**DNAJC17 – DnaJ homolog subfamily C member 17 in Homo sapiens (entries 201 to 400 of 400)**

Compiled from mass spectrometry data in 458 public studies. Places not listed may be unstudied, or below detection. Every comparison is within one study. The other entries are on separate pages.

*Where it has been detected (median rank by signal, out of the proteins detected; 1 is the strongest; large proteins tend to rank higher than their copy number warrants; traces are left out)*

- BT-549 cells — #4000 of 7500 (1 study)
- SKM-1 cells — #3600 of 6000 (1 study)
- exocrine pancreas — #3500 of 5800 (2 studies, 2900 to 4100)
- Mono-Mac-6 cells — #3600 of 6000 (1 study)
- PLB-985 cells — #3600 of 5900 (1 study)
- HEK293 Flp-In cells — #4300 of 8400 (1 study)
- A549 cells (Homo sapiens with Simian adenovirus Y25 with Severe acute respiratory syndrome coronavirus 2) — #3700 of 6400 (1 study)
- LM3 cells — #3400 of 5300 (1 study)
- metastatic pancreatic ductal adenocarcinoma tumor — #3900 of 7000 (1 study)
- HaCaT cells (Homo sapiens with Human alphaherpesvirus 1) — #3500 of 5800 (1 study)
- EOL-1 cells — #3600 of 5900 (1 study)
- MEG-01 cells — #4000 of 7400 (1 study)
- stem cell-derived cerebral organoids — #3500 of 5600 (1 study)
- SET-2 cells — #3600 of 5900 (1 study)
- SD-1 cells — #3500 of 5700 (1 study)
- MV4-11 cells — #3700 of 6300 (4 studies, 2500 to 4100)
- SK-MEL-2 cells — #3800 of 6600 (1 study)
- NB4 cells — #3600 of 6000 (1 study)
- skin organoid epidermis — #4000 of 7100 (1 study)
- umbilical vein endothelial cells — #3700 of 6200 (2 studies, 3600 to 3900)
- MOLM-13 cells — #3600 of 5800 (3 studies, 2000 to 3700)
- HUVEC — #4100 of 7500 (4 studies, 3500 to 5200)
- A549 cells (Homo sapiens with Influenza A virus) — #4100 of 7300 (2 studies, 3500 to 4600)
- fibroblasts (Homo sapiens with Human betaherpesvirus 5) — #4000 of 6900 (1 study)
- HT-1080 cells — #4500 of 8900 (1 study)
- SW480 cells — #4300 of 8200 (4 studies, 3500 to 5800)
- GAMG cells — #4100 of 7400 (1 study)
- aortic endothelial cells — #4500 of 8600 (1 study)
- OPM-2 cells — #4400 of 8100 (1 study)
- AML cells — #3700 of 6000 (3 studies, 1700 to 3800)
- microglia — #4100 of 7200 (1 study)
- SNU-423 cells — #3900 of 6600 (1 study)
- TEX cells — #4000 of 6800 (1 study)
- Ramos cells — #4000 of 6700 (2 studies, 3900 to 4000)
- Ewing sarcoma cells — #4100 of 7300 (1 study)
- mesangial cells — #4000 of 6800 (1 study)
- SUM159PT cells — #3600 of 5600 (5 studies, 2600 to 3900)
- MM.1S cells — #4100 of 6900 (4 studies, 3800 to 4400)
- PC-3 cells — #4200 of 7500 (5 studies, 3400 to 4500)
- SIG-M5 cells — #3700 of 5800 (1 study)
- MDA-MB-468 cells — #4600 of 8800 (2 studies, 4500 to 4700)
- lung tumor — #4000 of 6800 (2 studies, 3700 to 4400)
- colon cancer cells — #3900 of 6100 (1 study)
- MIA PaCa-2 cells — #4000 of 6500 (4 studies, 3200 to 5400)
- NCI-H1568 cells — #4200 of 7200 (1 study)
- kidney tubular epithelial cells — #4800 of 9200 (1 study)
- LM2 cells — #4200 of 7100 (1 study)
- liver — #3900 of 6200 (2 studies, 3600 to 4200)
- iPSC-derived myoblasts — #3800 of 5700 (1 study)
- VCaP cells — #4200 of 7100 (1 study)
- hTERT RPE-1 cells — #4400 of 7800 (2 studies, 4100 to 4700)
- kidney tubulointerstitium — #4100 of 6800 (1 study)
- RS4;11 cells — #3800 of 5800 (1 study)
- T-REx-293 cells — #4800 of 8900 (1 study)
- LNCaP cells — #4400 of 7700 (2 studies, 3700 to 5100)
- Ewing sarcoma xenograft tumors (Homo sapiens with Mus musculus) — #3800 of 5600 (1 study)
- ME-1 cells — #3800 of 5800 (1 study)
- OE33 cells — #3700 of 5500 (1 study)
- kidney endothelial cells — #4700 of 8500 (1 study)
- brain endothelial cells — #4700 of 8500 (1 study)
- pluripotent stem cells — #3800 of 5600 (1 study)
- prostate cancer organoids — #4300 of 7100 (1 study)
- HEL cells — #3800 of 5500 (1 study)
- lung — #5000 of 9800 (2 studies, 4700 to 5400)
- RC-K8 cells — #4500 of 7800 (1 study)
- retinal pigment epithelium — #4300 of 7100 (1 study)
- iPSC-derived macrophages — #4900 of 9100 (1 study)
- DKFZ-BT40 cells — #3900 of 5600 (1 study)
- endothelial colony forming cells — #4700 of 8300 (1 study)
- ML-2 cells — #3900 of 5800 (1 study)
- NCI-H1975 cells — #4600 of 7900 (1 study)
- Calu-3 cells (Homo sapiens with Severe acute respiratory syndrome coronavirus 2) — #4500 of 7400 (1 study)
- fibroblasts — #4500 of 7300 (3 studies, 3900 to 4500)
- fibroblasts (Homo sapiens with Murine respirovirus) — #4500 of 7300 (1 study)
- EGI-1 cells — #4000 of 5800 (1 study)
- pericytes — #4200 of 6500 (1 study)
- BLM cells — #4600 of 7700 (1 study)
- cardiac endothelial cells — #4900 of 8400 (1 study)
- iPSC-derived retinal pigment epithelium — #4600 of 7600 (1 study)
- BJ-5ta cells — #4300 of 6400 (1 study)
- iPSC-derived neuronal cells — #4700 of 7600 (1 study)
- Huh7 cells (Homo sapiens with MERS coronavirus) — #4400 of 6900 (1 study)
- NCI-H292 cells — #4100 of 6000 (1 study)
- ovarian tumor — #4600 of 7300 (1 study)
- OVCAR-3 cells — #5000 of 8700 (2 studies, 4300 to 5800)
- cervical squamous cell carcinoma cells — #4300 of 6300 (1 study)
- SK-MEL-28 cells — #5600 of 11000 (1 study)
- EBC-1 cells — #4500 of 7100 (1 study)
- OCI-Ly1 cells — #4800 of 7900 (1 study)
- A431 cells — #4800 of 7900 (1 study)
- MDA-MB-231 cells — #4400 of 6600 (9 studies, middle half 4100 to 4900)
- liver metastasis — #4600 of 7000 (1 study)
- DAOY cells — #4600 of 7000 (1 study)
- SKOV3-IP1 cells — #4300 of 6300 (1 study)
- jejunal enterocytes — #4300 of 6200 (1 study)
- CD34+ hematopoietic stem/progenitor cells — #4600 of 7000 (1 study)
- lung endothelial cells — #5100 of 8500 (1 study)
- PEO1 cells — #4400 of 6300 (1 study)
- medulloblastoma tumor — #5000 of 8300 (1 study)
- dermal fibroblasts — #4700 of 7100 (2 studies, 3800 to 5500)
- blood outgrowth endothelial cells — #5000 of 8300 (1 study)
- Merkel cell carcinoma xenograft tumor (Homo sapiens with Mus musculus) — #5700 of 11000 (1 study)
- WM239A cells — #4700 of 7200 (1 study)
- colon goblet cells — #4600 of 6800 (1 study)
- SU.86.86 cells — #4900 of 7900 (1 study)
- pancreatic islets — #4600 of 6900 (1 study)
- AsPC-1 cells — #4600 of 6700 (1 study)
- Calu-3 cells — #4800 of 7400 (1 study)
- liver endothelial cells — #5200 of 8400 (1 study)
- 1321N1 cells — #6000 of 11000 (1 study)
- D283 Med cells — #5600 of 9600 (1 study)
- ARPE-19 cells — #5300 of 8300 (1 study)
- BT-20 cells — #5200 of 8100 (1 study)
- MCF7 and T47D cells — #5000 of 7400 (1 study)
- mesenchymal stem cells — #5100 of 7500 (1 study)
- COR-L24 cells — #5400 of 8500 (1 study)
- articular chondrocytes — #5100 of 7200 (1 study)
- gastric cancer cell lines — #5200 of 7500 (1 study)
- iPSC-derived dopaminergic neurons — #5600 of 8800 (1 study)
- KYSE-270 cells — #5500 of 8300 (1 study)
- SW1463 cells — #5800 of 8600 (1 study)
- colorectal tumor — #6300 of 10000 (1 study)

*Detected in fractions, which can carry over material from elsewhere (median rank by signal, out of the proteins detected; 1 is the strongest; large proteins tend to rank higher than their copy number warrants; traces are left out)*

- naive pluripotent stem cells, chromatin — #1200 of 5600 (1 study)

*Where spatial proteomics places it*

- nucleus — U2OS cells, NCI-H1568 cells, NCI-H1975 cells, NCI-H2009 cells, NCI-H727 cells, Flp-In 293 cells, THP-1 cells

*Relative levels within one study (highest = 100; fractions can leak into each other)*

- HCC70 cells 100, SK-BR-3 cells 97, MCF7 cells 83, LCC2 cells 77, down to HCC1187 cells 54
- MDA-MB-157 cells 100, CAL-51 cells 77, SUM149PT cells 74, T47D cells 73, down to HCC1419 cells 49
- HuH-1 cells 100, Hep3B cells 63, PH5CH hepatocytes 59, PLC/PRF/5 cells 56, down to HuH-6 cells 31
- NCI-H2030 cells 100, LPS141 cells 70, Jurkat cells 51, SK-MEL-147 cells 44, down to A431 cells 28
- PANC-1 cells 100, MIA PaCa-2 cells 40, AsPC-1 cells 27, HPAC cells 19, down to Panc 10.05 cells 15
- HuH-1 cells 100, Hep3B cells 63, PH5CH cells 58, PH5CM-LTb1 cells 56, down to Huh-6 cells 31
- fractions of neural stem cells: nucleus 100, whole 35, cytosol 31

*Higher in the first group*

- human A375 melanoma cells; gemcitabine (20 nM, 24 h) vs untreated: 1.6-fold (n=3)
- primary human brain astrocytes cultured from healthy cortical tissue; HIV-1 and SARS-CoV-2 co-infection vs mock: 1.4-fold (n=3)
- primary normal human bronchial epithelial cells (NHBE) grown in culture; SARS-CoV-2 infection vs mock, both vehicle-treated: 2-fold (n=6)
- human Calu-3 cells; SARS-CoV-2 infection (24 h) vs mock: 1.3-fold (n=3)
- human HEK cells with inducible His-tagged SPG7; doxycycline-induced SPG7 E409Q vs uninduced (DMSO): 1.5-fold (n=5)
- human HEK293T cells; NDUFAF1 knockout vs wild type: 1.6-fold (n=3)
- human induced pluripotent stem cells 201B7 vs human dermal fibroblasts HDF1388 in culture; iPSC 201B7 vs parental dermal fibroblasts: 3.2-fold (n=3)
- liver tissue from patients with hepatocellular carcinoma; hepatocellular carcinoma tumor vs adjacent non-tumor tissue: 1.6-fold (n=124)
- human PaTu-8902 pancreatic cancer cells; 5 uM brequinar (7 days) vs DMSO: 2.2-fold (n=3)
- human SW620 colorectal adenocarcinoma cells vs human SW480 colorectal adenocarcinoma cells; SW620 vs SW480 cells: 1.4-fold (n=3)
- culture supernatant of human THP-1 cells; TNF plus cycloheximide (24 h) vs before treatment: 2.3-fold (n=4)
- human U-2 OS osteosarcoma cells; CPSF6 knockdown vs non-silencing control, both at 32 °C: 1.6-fold (n=4)
- human U-2 OS osteosarcoma cells; 32 °C vs 37 °C in non-silencing control cells: quantified only in control 32 °C (n=4)
- human WaGa Merkel cell carcinoma cells; TA shRNA knockdown vs no knockdown, both with doxycycline for 9 days: quantified only in TA knockdown (n=3)

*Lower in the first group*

- human 1BR3-hTERT immortalized fibroblasts; 6 Gy irradiation (48 h) vs untreated, in PBRM1 knockout cells: 1.8-fold (n=2)
- BRAF-inhibitor-resistant human A375R melanoma cells selected with PLX4032 vs human A375 melanoma cells; BRAF-inhibitor-resistant A375R vs parental A375, both DMSO-treated: 1.5-fold (n=4)
- human CRL-1620 brain cancer cells; Plasmax vs EMEM culture medium: quantified only in EMEM (n=3)
- FACS-sorted erythroid cells from in vitro differentiation of human CD34+ hematopoietic stem and progenitor cells; orthochromatic stage vs polychromatophilic stage: 1.8-fold (n=4)
- human gingival fibroblasts cultured in vitro; HSV-1 infection 36 h vs 0 h: 1.6-fold (n=3)
- patient-derived GNS166 glioma stem cells cultured as adherent neural stem cell cultures; 5 µM FRB44 vs untreated: 1.7-fold (n=4)
- patient-derived GNS166 glioma stem cells cultured as adherent neural stem cell cultures; 5 µM FRB56 vs untreated: 1.7-fold (n=4)
- human HEK293T cells; chronic heat stress 39 °C for 4 days vs 37 °C, wild type: 1.8-fold (n=3)
- human imBMEP-A immortalized bone marrow erythroid progenitor cells; day 7 vs day 0 of differentiation: 2.2-fold (n=8)
- NP-40-soluble fraction of human IMR90 lung fibroblasts; replicative senescent vs proliferative, both ATP-supplemented: 1.8-fold (n=4)
- human IMR90 lung fibroblasts; replicative senescence vs proliferative cells: 1.5-fold (n=4)
- induced hepatocytes differentiated from human iPSCs in culture vs human induced pluripotent stem cells; induced hepatocytes vs iPSCs, both control: 1.5-fold (n=5)
- day-12 induced neurons derived from human H9 embryonic stem cells; ATG12 knockout vs wild type: 1.4-fold (n=3)
- human iPSC-derived cells carrying doxycycline-inducible NGN2, cultured feeder-free; day 14 of neuronal induction vs undifferentiated iPSCs: 1.9-fold (n=3)
- human iPSC-derived cardiomyocytes; day 60 vs day 5 of maturation, cTnC D65A mutant: 15-fold (n=3)
- human KOLF2.1J iPSCs differentiated into neurons in culture; day 21 of neuronal differentiation vs undifferentiated iPSCs: 1.7-fold (n=5)
- human Ff-I01 iPSCs differentiated into hepatocyte-like cells in 2D culture; day 9 of differentiation vs day 0 iPSCs: 1.3-fold (n=3)
- human Ff-I01 iPSCs differentiated into hepatocyte-like cells in 2D culture; day 11 of differentiation vs day 0 iPSCs: 1.6-fold (n=3)
- human Ff-I01 iPSCs differentiated into hepatocyte-like cells in 2D culture; day 13 of differentiation vs day 0 iPSCs: 2.5-fold (n=3)
- human Ff-I01 iPSCs differentiated into hepatocyte-like cells in 2D culture; day 17 of differentiation vs day 0 iPSCs: 4.1-fold (n=2)
- human Ff-I01 iPSCs differentiated into hepatocyte-like cells in 2D culture; day 21 of differentiation vs day 0 iPSCs: 3.5-fold (n=3)
- immortalized human KM155C25 skeletal muscle satellite cells; differentiation day 2 (48 h) vs proliferating myoblasts (day -1): 1.3-fold (n=3)
- immortalized human KM155C25 skeletal muscle satellite cells; differentiation day 3 (72 h) vs proliferating myoblasts (day -1): 1.6-fold (n=3)
- immortalized human KM155C25 skeletal muscle satellite cells; differentiation day 4 (96 h) vs proliferating myoblasts (day -1): 1.9-fold (n=3)
- human LUHMES cells differentiated towards neurons in culture; day 15 of differentiation vs day 0, wild type: 2.3-fold (n=3)
- human MDA-MB-231 breast cancer cells; palbociclib (7 days) vs DMSO, in serum-containing medium: 2.2-fold (n=2)
- human MDA-MB-231 breast cancer cells; palbociclib (7 days) vs DMSO, serum-free medium for the last 24 h: 2-fold (n=3)
- human PC3 prostate cancer cells vs human RWPE-1 benign prostate epithelial cells; PC3 prostate cancer cells vs benign RWPE-1 cells, both in MEM: 1.7-fold (n=3)
- human ReNcell neural stem cells differentiated into neurons; day 18 vs day 0 of neuronal induction, 3D culture: 1.9-fold (n=2)
- human SH-SY5Y neuroblastoma cells; retinoic acid (7 days) vs vehicle: quantified only in vehicle 7 d (n=3)
- human SH-SY5Y neuroblastoma cells; differentiation for 10 days vs undifferentiated, wild type: 1.8-fold (n=3)
- human SUM159 breast cancer cells; MZ1-resistant vs parental: 1.8-fold (n=4)

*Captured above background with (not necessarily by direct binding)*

- streptavidin pull-downs from human HEK293 cells; EHMT2-BirA*Flag pull-down vs BirA*Flag alone: quantified only in EHMT2 BioID (n=3)
- streptavidin pull-downs from human HEK293 cells; tLT330-BirA*Flag pull-down vs BirA*Flag alone: 4.4-fold (n=3)
- streptavidin pull-downs from human HEK-293 cells expressing AP-ubiquitin and BirA constructs; BirA-RAD18 vs BirA control, both UV-exposed with biotin: 2-fold (n=3)
- native mononucleosome chromatin immunoprecipitates from human HEK293T cells; VPS72 antibody IP vs GFP antibody IP: quantified only in VPS72 IP (n=2)
- pull-downs from nuclear and chromatin lysates of human THP-1 cells; CDK11 pull-down vs rabbit IgG, DMSO-treated cells: quantified only in CDK11 DMSO (n=3)
- pull-downs from nuclear and chromatin lysates of human THP-1 cells; CDK11 pull-down vs rabbit IgG, OTS964-treated cells: quantified only in CDK11 OTS964 (n=3)
- streptavidin pull-downs from human U2OS cell lines stably expressing TurboID constructs; TurboID-PML wild type vs TurboID alone: quantified only in PML WT (n=3)
- streptavidin pull-downs from human U2OS Flp-In T-REx cells expressing TurboID fusions, induced with tetracycline for 24 h; TurboID-TAp53β pull-down vs TurboID alone: quantified only in TAp53β (n=3)
- streptavidin pull-downs from human U2OS Flp-In T-REx cells expressing TurboID fusions, induced with tetracycline for 24 h; TurboID-Δ133p53α pull-down vs TurboID alone: quantified only in Δ133p53α (n=3)
- streptavidin pull-downs from human U2OS Flp-In T-REx cells expressing TurboID fusions, induced with tetracycline for 24 h; TurboID-Δ40p53α pull-down vs TurboID alone: quantified only in Δ40p53α (n=3)

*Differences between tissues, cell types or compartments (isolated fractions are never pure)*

- Homo sapiens; cultured fibroblasts vs cultured keratinocytes: 4.6-fold higher (n=5)
- sorted cells of the IDH1-mutant astrocytoma-derived line LGG275 after growth factor withdrawal; CD44-negative GLAST-negative oligodendrocyte-like cells vs CD44-positive GLAST-positive astrocyte-like cells: 2-fold higher (n=3)
- human neural stem cells; nucleus vs whole cell input: 2.9-fold higher (n=4)
- human neural stem cells; nucleus vs cytosol: 3.2-fold higher (n=4)
- Homo sapiens; hSYN1::dTomato+ neurons vs SOX2::EGFP+ progenitors at day 60: 1.3-fold lower (n=3)
- Homo sapiens; RKO cells vs iPSCs: 1.5-fold lower (n=3)

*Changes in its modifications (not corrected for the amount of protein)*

- S112 phosphorylation (Q9NVM6): human cardiac organoids derived from pluripotent stem cells in culture; mavacamten vs DMSO control: 44-fold higher (n=4)
- S112 phosphorylation (Q9NVM6): human cardiac organoids derived from pluripotent stem cells in culture; nifedipine vs DMSO control: 30-fold higher (n=4)
- S112 phosphorylation (Q9NVM6): human HMEC-1 microvascular endothelial cells; cardiac progenitor cell EVs (30 min) vs PBS: 1.6-fold lower (n=3)
- S112 phosphorylation (Q9NVM6): human OVCAR5 ovarian cancer cells; cisplatin for 24 h vs untreated, V5 control cells: 2.8-fold higher (n=4)
- S112 phosphorylation (Q9NVM6): human OVCAR5 ovarian cancer cells; cisplatin for 24 h vs untreated, V5-CT45 cells: 2.8-fold higher (n=4)
- S112 phosphorylation (Q9NVM6): human RPE1 epithelial cells; DYRK1B-SFB overexpression (doxycycline, 36 h) vs DYRK1B control line: 1.4-fold lower (n=2)
- T170 phosphorylation (Q9NVM6): human NCI-H358 lung cancer cells; MRTX1257 (72 h) vs DMSO: 1.4-fold lower (n=4)